## Proteome of human embryoid bodies differentiated from hi12 induced pluripotent stem cells [1-200 of 7226]

Embryoid bodies are three-dimensional aggregates formed when pluripotent stem cells are taken out of self-renewal conditions. Without directing signals they begin spontaneous differentiation toward the early germ layers. Here they were derived from the hi12 induced pluripotent stem cell line by an undirected protocol and analysed whole by TMT-labelled, fractionated LC-MS/MS.

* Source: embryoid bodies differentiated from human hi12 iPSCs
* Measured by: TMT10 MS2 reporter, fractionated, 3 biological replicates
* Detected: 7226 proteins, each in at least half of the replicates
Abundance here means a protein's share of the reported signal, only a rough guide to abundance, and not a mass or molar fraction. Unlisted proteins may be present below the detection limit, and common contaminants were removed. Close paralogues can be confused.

* PRKDC (DNA-dependent protein kinase catalytic subunit) [P78527] [0.34%]
* MYH9 (Myosin-9) [P35579] [0.33%]
* KRT8 (Keratin, type II cytoskeletal 8) [P05787] [0.31%]
* DSP (Desmoplakin) [P15924] [0.3%]
* DYNC1H1 (Cytoplasmic dynein 1 heavy chain 1) [Q14204] [0.28%]
* HSP90AB1 (Heat shock protein HSP 90-beta) [P08238] [0.25%]
* FLNA (Filamin-A) [P21333] [0.24%]
* MACF1 (Microtubule actin crosslinking factor 1) [H3BQK9] [0.23%]
* NES (Nestin) [P48681] [0.23%]
* NCL (Nucleolin) [P19338] [0.23%]
* NUMA1 (Nuclear mitotic apparatus protein 1) [Q14980] [0.23%]
* ACTB (Actin, cytoplasmic 1) [P60709] [0.23%]
* VIM (Vimentin) [P08670] [0.23%]
* MYH10 (Myosin-10) [P35580] [0.22%]
* TPR (Nucleoprotein TPR) [P12270] [0.22%]
* HSPA8 (Heat shock cognate 71 kDa protein) [P11142] [0.22%]
* HNRNPM (Heterogeneous nuclear ribonucleoprotein M) [P52272] [0.22%]
* KRT18 (Keratin, type I cytoskeletal 18) [P05783] [0.21%]
* SPTAN1 (Spectrin alpha chain, non-erythrocytic 1) [Q13813] [0.2%]
* MKI67 (Proliferation marker protein Ki-67) [P46013] [0.19%]
* RANBP2 (E3 SUMO-protein ligase RanBP2) [P49792] [0.19%]
* VCL (Vinculin) [P18206] [0.18%]
* LMNB1 (Lamin-B1) [P20700] [0.18%]
* HNRNPU (Heterogeneous nuclear ribonucleoprotein U) [Q00839] [0.18%]
* FASN (Fatty acid synthase) [P49327] [0.17%]
* FLNB (Filamin-B) [O75369] [0.16%]
* SNRNP200 (U5 small nuclear ribonucleoprotein 200 kDa helicase) [O75643] [0.16%]
* KTN1 (Kinectin) [Q86UP2] [0.16%]
* ENO1 (Alpha-enolase) [P06733] [0.15%]
* MAP1B (Microtubule-associated protein 1B) [P46821] [0.15%]
* SFPQ (Splicing factor, proline- and glutamine-rich) [P23246] [0.15%]
* H2BC12L/H2BC12 (Histone H2B type F-S) [P57053] [0.15%]
* SMC1A (Structural maintenance of chromosomes protein 1A) [Q14683] [0.15%]
* TUBB4B (Tubulin beta-4B chain) [P68371] [0.15%]
* RRBP1 (Ribosome-binding protein 1) [Q9P2E9] [0.15%]
* SPTBN1 (Spectrin beta chain, non-erythrocytic 1) [Q01082] [0.15%]
* PARP1 (Poly [ADP-ribose] polymerase 1) [P09874] [0.15%]
* TOP2A (DNA topoisomerase 2-alpha) [P11388] [0.15%]
* SMC3 (Structural maintenance of chromosomes protein 3) [Q9UQE7] [0.15%]
* SYNE2 (Nesprin-2) [Q8WXH0] [0.15%]
* STIP1 (Stress-induced-phosphoprotein 1) [P31948] [0.14%]
* HSPA5 (Endoplasmic reticulum chaperone BiP) [P11021] [0.14%]
* SMC2 (Structural maintenance of chromosomes protein 2) [O95347] [0.14%]
* EIF3A (Eukaryotic translation initiation factor 3 subunit A) [Q14152] [0.14%]
* AKAP12 (A-kinase anchor protein 12) [Q02952] [0.14%]
* EEF1A1/EEF1A1P5 (Elongation factor 1-alpha 1) [P68104] [0.13%]
* CENPF (Centromere protein F) [P49454] [0.13%]
* GAPDH (Glyceraldehyde-3-phosphate dehydrogenase) [P04406] [0.13%]
* FLNC (Filamin-C) [Q14315] [0.13%]
* EEF2 (Elongation factor 2) [P13639] [0.13%]
* HSP90AA1 (Heat shock protein HSP 90-alpha) [P07900] [0.13%]
* HSPA4 (Heat shock 70 kDa protein 4) [P34932] [0.13%]
* HSP90B1 (Endoplasmin) [P14625] [0.13%]
* NPM1 (Nucleophosmin) [P06748] [0.13%]
* TPM2 (Tropomyosin beta chain) [P07951] [0.12%]
* DDX5 (Probable ATP-dependent RNA helicase DDX5) [P17844] [0.12%]
* HNRNPA2B1 (Heterogeneous nuclear ribonucleoproteins A2/B1) [P22626] [0.12%]
* TLN1 (Talin-1) [Q9Y490] [0.12%]
* PRPF8 (Pre-mRNA-processing-splicing factor 8) [Q6P2Q9] [0.12%]
* IGF2BP1 (Insulin-like growth factor 2 mRNA-binding protein 1) [Q9NZI8] [0.12%]
* CALD1 (Caldesmon) [Q05682] [0.12%]
* NASP (Nuclear autoantigenic sperm protein) [P49321] [0.12%]
* HSPA9 (Stress-70 protein, mitochondrial) [P38646] [0.12%]
* PKM (Pyruvate kinase PKM) [P14618] [0.11%]
* RBMX (RNA-binding motif protein, X chromosome) [P38159] [0.11%]
* CKAP5 (Cytoskeleton-associated protein 5) [Q14008] [0.11%]
* HSPD1 (60 kDa heat shock protein, mitochondrial) [P10809] [0.11%]
* HUWE1 (E3 ubiquitin-protein ligase HUWE1) [Q7Z6Z7] [0.11%]
* MATR3 (Matrin-3) [P43243] [0.11%]
* CCT8 (T-complex protein 1 subunit theta) [P50990] [0.11%]
* DHX9 (ATP-dependent RNA helicase A) [Q08211] [0.11%]
* SMARCA5 (SWI/SNF-related matrix-associated actin-dependent regulator of chromatin subfamily A member 5) [O60264] [0.11%]
* VCP (Transitional endoplasmic reticulum ATPase) [P55072] [0.11%]
* THRAP3 (Thyroid hormone receptor-associated protein 3) [Q9Y2W1] [0.11%]
* H1-5 (Histone H1.5) [P16401] [0.11%]
* SYNCRIP (Heterogeneous nuclear ribonucleoprotein Q) [O60506] [0.11%]
* MSN (Moesin) [P26038] [0.11%]
* TUBA1A/TUBA3D/TUBA3C (Tubulin alpha-1A chain) [Q71U36] [0.11%]
* TCOF1 (Treacle protein) [Q13428] [0.11%]
* MCM3 (DNA replication licensing factor MCM3) [P25205] [0.11%]
* RAD50 (DNA repair protein RAD50) [Q92878] [0.1%]
* LRPPRC (Leucine-rich PPR motif-containing protein, mitochondrial) [P42704] [0.1%]
* MAP4 (Microtubule-associated protein 4) [P27816] [0.1%]
* NONO (Non-POU domain-containing octamer-binding protein) [Q15233] [0.1%]
* FSCN1 (Fascin) [Q16658] [0.1%]
* KHSRP (Far upstream element-binding protein 2) [Q92945] [0.1%]
* EPRS1 (Bifunctional glutamate/proline--tRNA ligase) [P07814] [0.1%]
* SMC4 (Structural maintenance of chromosomes protein 4) [Q9NTJ3] [0.099%]
* ATP5F1A (ATP synthase F(1) complex subunit alpha, mitochondrial) [P25705] [0.098%]
* UBTF (Nucleolar transcription factor 1) [E9PKP7] [0.098%]
* MDN1 (Midasin) [Q9NU22] [0.097%]
* CAND1 (Cullin-associated NEDD8-dissociated protein 1) [Q86VP6] [0.097%]
* BAZ1B (Tyrosine-protein kinase BAZ1B) [Q9UIG0] [0.097%]
* P4HB (Protein disulfide-isomerase) [P07237] [0.096%]
* SSB (Lupus La protein) [P05455] [0.096%]
* CHD4 (Chromodomain-helicase-DNA-binding protein 4) [Q14839] [0.096%]
* ILF3 (Interleukin enhancer-binding factor 3) [Q12906] [0.096%]
* CLTC (Clathrin heavy chain 1) [Q00610] [0.095%]
* XRCC6 (X-ray repair cross-complementing protein 6) [P12956] [0.095%]
* PABPC1/PABPC3 (Polyadenylate-binding protein 1) [P11940] [0.094%]
* LMNB2 (Lamin-B2) [Q03252] [0.094%]
* PPIA (Peptidyl-prolyl cis-trans isomerase A) [P62937] [0.094%]
* PRRC2C (Protein PRRC2C) [Q9Y520] [0.092%]
* IMMT (MICOS complex subunit MIC60) [Q16891] [0.092%]
* MAP2 (Microtubule-associated protein 2) [P11137] [0.091%]
* GTF2I (General transcription factor II-I) [P78347] [0.091%]
* CCT5 (T-complex protein 1 subunit epsilon) [P48643] [0.09%]
* HNRNPD (Heterogeneous nuclear ribonucleoprotein D0) [Q14103] [0.09%]
* PDIA3 (Protein disulfide-isomerase A3) [P30101] [0.089%]
* SAFB (Scaffold attachment factor B1) [Q15424] [0.089%]
* HNRNPL (Heterogeneous nuclear ribonucleoprotein L) [P14866] [0.089%]
* KIF5B (Kinesin-1 heavy chain) [P33176] [0.089%]
* H2AX (Histone H2AX) [P16104] [0.088%]
* HYOU1 (Hypoxia up-regulated protein 1) [Q9Y4L1] [0.088%]
* GOLGB1 (Golgin subfamily B member 1) [Q14789] [0.088%]
* PSIP1 (PC4 and SFRS1-interacting protein) [O75475] [0.087%]
* DNMT1 (DNA (cytosine-5)-methyltransferase 1) [P26358] [0.087%]
* TRIM28 (Transcription intermediary factor 1-beta) [Q13263] [0.087%]
* EIF4G1 (Eukaryotic translation initiation factor 4 gamma 1) [E7EUU4] [0.087%]
* TKT (Transketolase) [P29401] [0.087%]
* SUPT16H (FACT complex subunit SPT16) [Q9Y5B9] [0.086%]
* LARS1 (Leucine--tRNA ligase, cytoplasmic) [Q9P2J5] [0.085%]
* ACTN4 (Alpha-actinin-4) [O43707] [0.085%]
* CTNNA1 (Catenin alpha-1) [P35221] [0.084%]
* MSH6 (DNA mismatch repair protein Msh6) [P52701] [0.084%]
* DST (Dystonin) [Q03001] [0.084%]
* GCN1 (Stalled ribosome sensor GCN1) [Q92616] [0.083%]
* DDX17 (Probable ATP-dependent RNA helicase DDX17) [Q92841] [0.083%]
* MCM2 (DNA replication licensing factor MCM2) [P49736] [0.082%]
* YWHAE (14-3-3 protein epsilon) [P62258] [0.082%]
* NUP93 (Nuclear pore complex protein Nup93) [Q8N1F7] [0.082%]
* BOD1L1 (Biorientation of chromosomes in cell division protein 1-like 1) [Q8NFC6] [0.082%]
* TOP1 (DNA topoisomerase 1) [P11387] [0.082%]
* SMARCA4 (SWI/SNF-related matrix-associated actin-dependent regulator of chromatin subfamily A member 4) [P51532] [0.082%]
* UBR4 (E3 ubiquitin-protein ligase UBR4) [Q5T4S7] [0.082%]
* CCT2 (T-complex protein 1 subunit beta) [P78371] [0.082%]
* UBA1 (Ubiquitin-like modifier-activating enzyme 1) [P22314] [0.08%]
* XRCC5 (X-ray repair cross-complementing protein 5) [P13010] [0.08%]
* PRPF6 (Pre-mRNA-processing factor 6) [O94906] [0.08%]
* CCT6A (T-complex protein 1 subunit zeta) [P40227] [0.08%]
* NOLC1 (Nucleolar and coiled-body phosphoprotein 1) [Q14978] [0.079%]
* MTHFD1 (C-1-tetrahydrofolate synthase, cytoplasmic) [P11586] [0.079%]
* LUZP1 (Leucine zipper protein 1) [Q86V48] [0.079%]
* CCT3 (T-complex protein 1 subunit gamma) [P49368] [0.079%]
* ATIC (Bifunctional purine biosynthesis protein ATIC) [P31939] [0.079%]
* SMARCC1 (SWI/SNF complex subunit SMARCC1) [Q92922] [0.079%]
* MSH2 (DNA mismatch repair protein Msh2) [P43246] [0.078%]
* AARS1 (Alanine--tRNA ligase, cytoplasmic) [P49588] [0.078%]
* POLR2A (DNA-directed RNA polymerase II subunit RPB1) [P24928] [0.078%]
* YWHAZ (14-3-3 protein zeta/delta) [P63104] [0.077%]
* HSPH1 (Heat shock protein 105 kDa) [Q92598] [0.077%]
* COL3A1 (Collagen alpha-1(III) chain) [P02461] [0.077%]
* SND1 (Staphylococcal nuclease domain-containing protein 1) [Q7KZF4] [0.077%]
* PAICS (Bifunctional phosphoribosylaminoimidazole carboxylase/phosphoribosylaminoimidazole succinocarboxamide synthetase) [P22234] [0.076%]
* PCM1 (Pericentriolar material 1 protein) [Q15154] [0.076%]
* ACLY (ATP-citrate synthase) [P53396] [0.076%]
* MCM6 (DNA replication licensing factor MCM6) [Q14566] [0.076%]
* CROCC (Rootletin) [Q5TZA2] [0.076%]
* RPS6 (Small ribosomal subunit protein eS6) [P62753] [0.075%]
* PRDX1 (Peroxiredoxin-1) [Q06830] [0.075%]
* IGF2R (Cation-independent mannose-6-phosphate receptor) [P11717] [0.075%]
* DDX46 (Probable ATP-dependent RNA helicase DDX46) [Q7L014] [0.075%]
* LRP1 (Prolow-density lipoprotein receptor-related protein 1) [Q07954] [0.075%]
* COPA (Coatomer subunit alpha) [P53621] [0.075%]
* TAGLN (Transgelin) [Q01995] [0.075%]
* DDX21 (Nucleolar RNA helicase 2) [Q9NR30] [0.075%]
* KRT19 (Keratin, type I cytoskeletal 19) [P08727] [0.075%]
* HNRNPH1 (Heterogeneous nuclear ribonucleoprotein H) [P31943] [0.074%]
* ANXA6 (Annexin A6) [P08133] [0.074%]
* SF3B1 (Splicing factor 3B subunit 1) [O75533] [0.073%]
* HDLBP (Vigilin) [Q00341] [0.073%]
* PDCD6IP (Programmed cell death 6-interacting protein) [Q8WUM4] [0.073%]
* PDIA4 (Protein disulfide-isomerase A4) [P13667] [0.073%]
* ATP1A1 (Sodium/potassium-transporting ATPase subunit alpha-1) [P05023] [0.072%]
* HNRNPA1/HNRNPA1L3/HNRNPA1L2 (Heterogeneous nuclear ribonucleoprotein A1) [P09651] [0.072%]
* H3C1/H3-4 (Histone H3.1) [P68431] [0.072%]
* CSE1L (Exportin-2) [P55060] [0.072%]
* UTRN (Utrophin) [P46939] [0.071%]
* RPS27A (Ubiquitin-ribosomal protein eS31 fusion protein) [P62979] [0.071%]
* CKAP4 (Cytoskeleton-associated protein 4) [Q07065] [0.071%]
* CCT7 (T-complex protein 1 subunit eta) [Q99832] [0.071%]
* HNRNPA3 (Heterogeneous nuclear ribonucleoprotein A3) [P51991] [0.071%]
* H4C1 (Histone H4) [P62805] [0.071%]
* TNKS1BP1 (182 kDa tankyrase-1-binding protein) [Q9C0C2] [0.07%]
* RCC2 (Protein RCC2) [Q9P258] [0.07%]
* GMPS (GMP synthase [glutamine-hydrolyzing]) [P49915] [0.07%]
* RPL3 (Large ribosomal subunit protein uL3) [P39023] [0.069%]
* EIF4B (Eukaryotic translation initiation factor 4B) [P23588] [0.069%]
* CRABP1 (Cellular retinoic acid-binding protein 1) [P29762] [0.069%]
* SRRM2 (Serine/arginine repetitive matrix protein 2) [Q9UQ35] [0.069%]
* KIF4A (Chromosome-associated kinesin KIF4A) [O95239] [0.069%]
* CAD (Multifunctional protein CAD) [P27708] [0.068%]
* ADAR (Double-stranded RNA-specific adenosine deaminase) [P55265] [0.068%]
* RPS3A (Small ribosomal subunit protein eS1) [P61247] [0.068%]
* ALDOA (Fructose-bisphosphate aldolase A) [P04075] [0.068%]
* TP53BP1 (TP53-binding protein 1) [Q12888] [0.068%]
* STMN1 (Stathmin) [P16949] [0.067%]
* DDX3X (ATP-dependent RNA helicase DDX3X) [A0A0D9SFB3] [0.067%]
* RIF1 (Telomere-associated protein RIF1) [Q5UIP0] [0.067%]
* IDH1 (Isocitrate dehydrogenase [NADP] cytoplasmic) [O75874] [0.067%]

Keratins 8 and 18, typical of simple epithelia, appear near the top together with nestin, a marker of neural and other progenitor cells. MKI67 and TOP2A indicate that many cells are still proliferating. Embryoid bodies are a mixture of cell types, so the list averages over several lineages.